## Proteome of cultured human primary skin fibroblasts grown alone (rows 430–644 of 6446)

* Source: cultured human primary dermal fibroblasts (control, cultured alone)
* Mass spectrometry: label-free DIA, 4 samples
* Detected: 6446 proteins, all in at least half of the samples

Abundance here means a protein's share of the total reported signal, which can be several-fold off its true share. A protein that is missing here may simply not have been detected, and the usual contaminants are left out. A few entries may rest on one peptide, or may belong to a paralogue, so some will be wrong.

| gene name | protein id | protein | abundance (%) |
| --- | --- | --- | --- |
| ATP5PO | P48047 | ATP synthase peripheral stalk subunit OSCP, mitochondrial | 0.039 |
| ATP2B4 | P23634 | Plasma membrane calcium-transporting ATPase 4 | 0.039 |
| ILF2 | Q12905 | Interleukin enhancer-binding factor 2 | 0.039 |
| GPI | P06744 | Glucose-6-phosphate isomerase | 0.039 |
| EIF3A | Q14152 | Eukaryotic translation initiation factor 3 subunit A | 0.039 |
| ATP2B1 | P20020 | Plasma membrane calcium-transporting ATPase 1 | 0.039 |
| ALDH7A1 | P49419 | Alpha-aminoadipic semialdehyde dehydrogenase | 0.039 |
| LAMP2 | P13473 | Lysosome-associated membrane glycoprotein 2 | 0.039 |
| SRP14 | P37108 | Signal recognition particle 14 kDa protein | 0.039 |
| RALY | Q9UKM9 | RNA-binding protein Raly | 0.039 |
| SCARB2 | Q14108 | Lysosome membrane protein 2 | 0.039 |
| ILF3 | Q12906 | Interleukin enhancer-binding factor 3 | 0.038 |
| WARS1 | P23381 | Tryptophan--tRNA ligase, cytoplasmic | 0.038 |
| CSPG4 | Q6UVK1 | Chondroitin sulfate proteoglycan 4 | 0.038 |
| LASP1 | Q14847 | LIM and SH3 domain protein 1 | 0.038 |
| SLC25A24 | Q6NUK1 | Mitochondrial adenyl nucleotide antiporter SLC25A24 | 0.038 |
| PAICS | P22234 | Bifunctional phosphoribosylaminoimidazole carboxylase/phosphoribosylaminoimidazole succinocarboxamide synthetase | 0.038 |
| UBE2V1 | Q13404 | Ubiquitin-conjugating enzyme E2 variant 1 | 0.038 |
| ISG15 | P05161 | Ubiquitin-like protein ISG15 | 0.038 |
| ATP5F1C | P36542 | ATP synthase F(1) complex subunit gamma, mitochondrial | 0.038 |
| AGPS | O00116 | Alkyldihydroxyacetonephosphate synthase, peroxisomal | 0.038 |
| RPS24 | P62847 | Small ribosomal subunit protein eS24 | 0.038 |
| ACOT7 | O00154 | Cytosolic acyl coenzyme A thioester hydrolase | 0.038 |
| RAB5C | P51148 | Ras-related protein Rab-5C | 0.038 |
| MX1 | P20591 | Interferon-induced GTP-binding protein Mx1 | 0.038 |
| PRDX5 | P30044 | Peroxiredoxin-5, mitochondrial | 0.038 |
| YARS1 | P54577 | Tyrosine--tRNA ligase, cytoplasmic | 0.037 |
| SRSF1 | Q07955 | Serine/arginine-rich splicing factor 1 | 0.037 |
| MME | P08473 | Neprilysin | 0.037 |
| MYLK | Q15746 | Myosin light chain kinase, smooth muscle | 0.037 |
| PSMA6 | P60900 | Proteasome subunit alpha type-6 | 0.037 |
| PPP1CC | P36873 | Serine/threonine-protein phosphatase PP1-gamma catalytic subunit | 0.037 |
| MYO1C | O00159 | Unconventional myosin-Ic | 0.037 |
| RPL17 | P18621 | Large ribosomal subunit protein uL22 | 0.037 |
| PEBP1 | P30086 | Phosphatidylethanolamine-binding protein 1 | 0.037 |
| MYDGF | Q969H8 | Myeloid-derived growth factor | 0.036 |
| CRABP2 | P29373 | Cellular retinoic acid-binding protein 2 | 0.036 |
| SUMO2 | P61956 | Small ubiquitin-related modifier 2 | 0.036 |
| PSMB1 | P20618 | Proteasome subunit beta type-1 | 0.036 |
| STT3B | Q8TCJ2 | Dolichyl-diphosphooligosaccharide--protein glycosyltransferase subunit STT3B | 0.036 |
| EIF2S1 | P05198 | Eukaryotic translation initiation factor 2 subunit 1 | 0.036 |
| ELAVL1 | Q15717 | ELAV-like protein 1 | 0.036 |
| RRBP1 | Q9P2E9 | Ribosome-binding protein 1 | 0.036 |
| ARCN1 | P48444 | Coatomer subunit delta | 0.036 |
| MAT2A | P31153 | S-adenosylmethionine synthase isoform type-2 | 0.036 |
| LIMA1 | Q9UHB6 | LIM domain and actin-binding protein 1 | 0.036 |
| PRDX4 | Q13162 | Peroxiredoxin-4 | 0.036 |
| PDLIM7 | Q9NR12 | PDZ and LIM domain protein 7 | 0.035 |
| ARL8A | Q96BM9 | ADP-ribosylation factor-like protein 8A | 0.035 |
| FUS | P35637 | RNA-binding protein FUS | 0.035 |
| SRM | P19623 | Spermidine synthase | 0.035 |
| YWHAQ | P27348 | 14-3-3 protein theta | 0.035 |
| RCN1 | Q15293 | Reticulocalbin-1 | 0.035 |
| PSMA5 | P28066 | Proteasome subunit alpha type-5 | 0.035 |
| HSD17B4 | P51659 | Peroxisomal multifunctional enzyme type 2 | 0.035 |
| EIF4A3 | P38919 | Eukaryotic initiation factor 4A-III | 0.035 |
| TARS1 | P26639 | Threonine--tRNA ligase 1, cytoplasmic | 0.034 |
| PPP6R2 | O75170 | Serine/threonine-protein phosphatase 6 regulatory subunit 2 | 0.034 |
| SRSF6 | Q13247 | Serine/arginine-rich splicing factor 6 | 0.034 |
| VAPA | Q9P0L0 | Vesicle-associated membrane protein-associated protein A | 0.034 |
| CD81 | P60033 | CD81 antigen | 0.034 |
| UQCRC2 | P22695 | Cytochrome b-c1 complex subunit 2, mitochondrial | 0.034 |
| UBE2D3/UBE2D2 | P61077 | Ubiquitin-conjugating enzyme E2 D3 | 0.034 |
| EIF4B | P23588 | Eukaryotic translation initiation factor 4B | 0.034 |
| FKBP2 | P26885 | Peptidyl-prolyl cis-trans isomerase FKBP2 | 0.034 |
| PFKL | P17858 | ATP-dependent 6-phosphofructokinase, liver type | 0.034 |
| TTN | Q8WZ42 | Titin | 0.034 |
| PRMT1 | Q99873 | Protein arginine N-methyltransferase 1 | 0.034 |
| ASPH | Q12797 | Aspartyl/asparaginyl beta-hydroxylase | 0.034 |
| PRKDC | P78527 | DNA-dependent protein kinase catalytic subunit | 0.034 |
| SF3B1 | O75533 | Splicing factor 3B subunit 1 | 0.034 |
| EHD1 | Q9H4M9 | EH domain-containing protein 1 | 0.033 |
| GARS1 | P41250 | Glycine--tRNA ligase | 0.033 |
| SPTAN1 | Q13813 | Spectrin alpha chain, non-erythrocytic 1 | 0.033 |
| UGGT1 | Q9NYU2 | UDP-glucose:glycoprotein glucosyltransferase 1 | 0.033 |
| PGD | P52209 | 6-phosphogluconate dehydrogenase, decarboxylating | 0.033 |
| RSL1D1 | O76021 | Ribosomal L1 domain-containing protein 1 | 0.033 |
| RUVBL1 | Q9Y265 | RuvB-like 1 | 0.033 |
| ESYT1 | Q9BSJ8 | Extended synaptotagmin-1 | 0.033 |
| PLD3 | Q8IV08 | 5'-3' exonuclease PLD3 | 0.033 |
| EIF2S3 | P41091 | Eukaryotic translation initiation factor 2 subunit 3 | 0.033 |
| SNRPD2 | P62316 | Small nuclear ribonucleoprotein Sm D2 | 0.033 |
| SSR4 | P51571 | Translocon-associated protein subunit delta | 0.033 |
| PRKAR1A | P10644 | cAMP-dependent protein kinase type I-alpha regulatory subunit | 0.033 |
| GALNT2 | Q10471 | Polypeptide N-acetylgalactosaminyltransferase 2 | 0.033 |
| PSME1 | Q06323 | Proteasome activator complex subunit 1 | 0.033 |
| PLOD3 | O60568 | Multifunctional procollagen lysine hydroxylase and glycosyltransferase LH3 | 0.033 |
| PSMB3 | P49720 | Proteasome subunit beta type-3 | 0.032 |
| TMED9 | Q9BVK6 | Transmembrane emp24 domain-containing protein 9 | 0.032 |
| EIF4H | Q15056 | Eukaryotic translation initiation factor 4H | 0.032 |
| ARPC5 | O15511 | Actin-related protein 2/3 complex subunit 5 | 0.032 |
| CUL9 | Q8IWT3 | Cullin-9 | 0.032 |
| HMGA1 | P17096 | High mobility group protein HMG-I/HMG-Y | 0.032 |
| SQOR | Q9Y6N5 | Sulfide:quinone oxidoreductase, mitochondrial | 0.032 |
| ATP1B3 | P54709 | Sodium/potassium-transporting ATPase subunit beta-3 | 0.032 |
| RALB | P11234 | Ras-related protein Ral-B | 0.032 |
| RPS15 | P62841 | Small ribosomal subunit protein uS19 | 0.032 |
| CD59 | P13987 | CD59 glycoprotein | 0.032 |
| APEX1 | P27695 | DNA repair nuclease/redox regulator APEX1 | 0.031 |
| SRSF2 | Q01130 | Serine/arginine-rich splicing factor 2 | 0.031 |
| GFPT1 | Q06210 | Glutamine--fructose-6-phosphate aminotransferase [isomerizing] 1 | 0.031 |
| PRDX2 | P32119 | Peroxiredoxin-2 | 0.031 |
| LMAN1 | P49257 | Protein ERGIC-53 | 0.031 |
| PCNA | P12004 | Proliferating cell nuclear antigen | 0.031 |
| SUGT1 | Q9Y2Z0 | Protein SGT1 homolog | 0.031 |
| RPL37A | P61513 | Large ribosomal subunit protein eL43 | 0.031 |
| VPS26A | O75436 | Vacuolar protein sorting-associated protein 26A | 0.031 |
| SPCS2 | Q15005 | Signal peptidase complex subunit 2 | 0.031 |
| ETFB | P38117 | Electron transfer flavoprotein subunit beta | 0.031 |
| DEK | P35659 | Protein DEK | 0.031 |
| SF3B3 | Q15393 | Splicing factor 3B subunit 3 | 0.031 |
| MOGS | Q13724 | Mannosyl-oligosaccharide glucosidase | 0.031 |
| MYL6B | P14649 | Myosin light chain 6B | 0.031 |
| PPA1 | Q15181 | Inorganic pyrophosphatase | 0.031 |
| PFN2 | P35080 | Profilin-2 | 0.031 |
| ZNF827 | Q17R98 | Zinc finger protein 827 | 0.031 |
| ETHE1 | O95571 | Persulfide dioxygenase ETHE1, mitochondrial | 0.031 |
| RAB18 | Q9NP72 | Ras-related protein Rab-18 | 0.031 |
| PSMC1 | P62191 | 26S proteasome regulatory subunit 4 | 0.03 |
| TMED7 | Q9Y3B3 | Transmembrane emp24 domain-containing protein 7 | 0.03 |
| PSMD3 | O43242 | 26S proteasome non-ATPase regulatory subunit 3 | 0.03 |
| HNRNPR | O43390 | Heterogeneous nuclear ribonucleoprotein R | 0.03 |
| DHX15 | O43143 | ATP-dependent RNA helicase DHX15 | 0.03 |
| EIF3G | O75821 | Eukaryotic translation initiation factor 3 subunit G | 0.03 |
| PSMB5 | P28074 | Proteasome subunit beta type-5 | 0.03 |
| CYB561A3 | Q8NBI2 | Lysosomal membrane ascorbate-dependent ferrireductase CYB561A3 | 0.03 |
| YWHAE | P62258 | 14-3-3 protein epsilon | 0.03 |
| H2AZ1/H2AZ2 | P0C0S5 | Histone H2A.Z | 0.03 |
| PJA1 | Q8NG27 | E3 ubiquitin-protein ligase Praja-1 | 0.03 |
| RAB6A | P20340 | Ras-related protein Rab-6A | 0.03 |
| ICAM1 | P05362 | Intercellular adhesion molecule 1 | 0.03 |
| SARNP | P82979 | SAP domain-containing ribonucleoprotein | 0.03 |
| KPNB1 | Q14974 | Importin subunit beta-1 | 0.03 |
| PDHA1 | P08559 | Pyruvate dehydrogenase E1 component subunit alpha, somatic form, mitochondrial | 0.03 |
| ADH6 | P28332 | Alcohol dehydrogenase 6 | 0.03 |
| PABPC4 | Q13310 | Polyadenylate-binding protein 4 | 0.03 |
| ESD | P10768 | S-formylglutathione hydrolase | 0.03 |
| RBBP7 | Q16576 | Histone-binding protein RBBP7 | 0.029 |
| KARS1 | Q15046 | Lysine--tRNA ligase | 0.029 |
| STMN1 | P16949 | Stathmin | 0.029 |
| MATR3 | P43243 | Matrin-3 | 0.029 |
| RPS29 | P62273 | Small ribosomal subunit protein uS14 | 0.029 |
| CTNNA1 | P35221 | Catenin alpha-1 | 0.029 |
| NNT | Q13423 | NAD(P) transhydrogenase, mitochondrial | 0.029 |
| MTDH | Q86UE4 | Protein LYRIC | 0.029 |
| TECR | Q9NZ01 | Very-long-chain enoyl-CoA reductase | 0.029 |
| EEF1B2 | P24534 | Elongation factor 1-beta | 0.029 |
| COPG1 | Q9Y678 | Coatomer subunit gamma-1 | 0.029 |
| ACSL3 | O95573 | Fatty acid CoA ligase Acsl3 | 0.029 |
| CD82 | P27701 | CD82 antigen | 0.029 |
| HP1BP3 | Q5SSJ5 | Heterochromatin protein 1-binding protein 3 | 0.028 |
| ALDH9A1 | P49189 | 4-trimethylaminobutyraldehyde dehydrogenase | 0.028 |
| RAB32 | Q13637 | Ras-related protein Rab-32 | 0.028 |
| FKBP1A | P62942 | Peptidyl-prolyl cis-trans isomerase FKBP1A | 0.028 |
| RUVBL2 | Q9Y230 | RuvB-like 2 | 0.028 |
| HNRNPH2 | P55795 | Heterogeneous nuclear ribonucleoprotein H2 | 0.028 |
| TXNL1 | O43396 | Thioredoxin-like protein 1 | 0.028 |
| XRCC5 | P13010 | X-ray repair cross-complementing protein 5 | 0.028 |
| LRPPRC | P42704 | Leucine-rich PPR motif-containing protein, mitochondrial | 0.028 |
| FOXK1 | P85037 | Forkhead box protein K1 | 0.028 |
| AARS1 | P49588 | Alanine--tRNA ligase, cytoplasmic | 0.028 |
| ACTR1A | P61163 | Alpha-centractin | 0.028 |
| PTK7 | Q13308 | Inactive tyrosine-protein kinase 7 | 0.028 |
| ATP5MG | O75964 | ATP synthase F(0) complex subunit g, mitochondrial | 0.028 |
| LMAN2 | Q12907 | Vesicular integral-membrane protein VIP36 | 0.028 |
| RSU1 | Q15404 | Ras suppressor protein 1 | 0.028 |
| DPP4 | P27487 | Dipeptidyl peptidase 4 | 0.028 |
| PSMD11 | O00231 | 26S proteasome non-ATPase regulatory subunit 11 | 0.028 |
| TMEM165 | Q9HC07 | Putative divalent cation/proton antiporter TMEM165 | 0.028 |
| MAP1LC3B2/MAP1LC3B | A6NCE7 | Microtubule-associated protein 1 light chain 3 beta 2 | 0.027 |
| TMEM119 | Q4V9L6 | Transmembrane protein 119 | 0.027 |
| NES | P48681 | Nestin | 0.027 |
| TUBA3C/TUBA3D | P0DPH7 | Tubulin alpha-3C chain | 0.027 |
| CSE1L | P55060 | Exportin-2 | 0.027 |
| RER1 | O15258 | Protein RER1 | 0.027 |
| ACO2 | Q99798 | Aconitate hydratase, mitochondrial | 0.027 |
| VDAC3 | Q9Y277 | Non-selective voltage-gated ion channel VDAC3 | 0.027 |
| NDUFA5 | Q16718 | NADH dehydrogenase [ubiquinone] 1 alpha subcomplex subunit 5 | 0.027 |
| SEPTIN11 | Q9NVA2 | Septin-11 | 0.027 |
| XRCC6 | P12956 | X-ray repair cross-complementing protein 6 | 0.027 |
| RPS27A | P62979 | Ubiquitin-ribosomal protein eS31 fusion protein | 0.027 |
| EZR | P15311 | Ezrin | 0.027 |
| H1-1 | Q02539 | Histone H1.1 | 0.027 |
| PA2G4 | Q9UQ80 | Proliferation-associated protein 2G4 | 0.027 |
| PON2 | Q15165 | Serum paraoxonase/arylesterase 2 | 0.027 |
| CBS | P35520 | Cystathionine beta-synthase | 0.027 |
| SYN1 | P17600 | Synapsin-1 | 0.027 |
| G3BP1 | Q13283 | Ras GTPase-activating protein-binding protein 1 | 0.027 |
| UBE2L3 | P68036 | Ubiquitin-conjugating enzyme E2 L3 | 0.027 |
| TMEM43 | Q9BTV4 | Transmembrane protein 43 | 0.027 |
| TUFM | P49411 | Elongation factor Tu, mitochondrial | 0.027 |
| CAP2 | P40123 | Adenylyl cyclase-associated protein 2 | 0.027 |
| ILK | Q13418 | Scaffold protein ILK | 0.027 |
| TBC1D15 | Q8TC07 | TBC1 domain family member 15 | 0.027 |
| HNRNPF | P52597 | Heterogeneous nuclear ribonucleoprotein F | 0.027 |
| AP2A1 | O95782 | AP-2 complex subunit alpha-1 | 0.027 |
| GNS | P15586 | N-acetylglucosamine-6-sulfatase | 0.027 |
| LMNB2 | Q03252 | Lamin-B2 | 0.027 |
| ANO10 | Q9NW15 | Anoctamin-10 | 0.027 |
| RPS12 | P25398 | Small ribosomal subunit protein eS12 | 0.027 |
| PSMC4 | P43686 | 26S proteasome regulatory subunit 6B | 0.027 |
| CISD2 | Q8N5K1 | CDGSH iron-sulfur domain-containing protein 2 | 0.027 |
| ACTBL2 | Q562R1 | Beta-actin-like protein 2 | 0.027 |
| SEPTIN7 | Q16181 | Septin-7 | 0.027 |
| AP2S1 | P53680 | AP-2 complex subunit sigma | 0.027 |
| TPM1 | P09493 | Tropomyosin alpha-1 chain | 0.027 |
| ERLIN2 | O94905 | Erlin-2 | 0.026 |
| TAPBP | O15533 | Tapasin | 0.026 |
| ETF1 | P62495 | Eukaryotic peptide chain release factor subunit 1 | 0.026 |
| HNRNPA0 | Q13151 | Heterogeneous nuclear ribonucleoprotein A0 | 0.026 |
| CCT2 | P78371 | T-complex protein 1 subunit beta | 0.026 |
| PAPSS2 | O95340 | Bifunctional 3'-phosphoadenosine 5'-phosphosulfate synthase 2 | 0.026 |
| TCEA1 | P23193 | Transcription elongation factor A protein 1 | 0.026 |
| BLVRA | P53004 | Biliverdin reductase A | 0.026 |
| RAB10 | P61026 | Ras-related protein Rab-10 | 0.026 |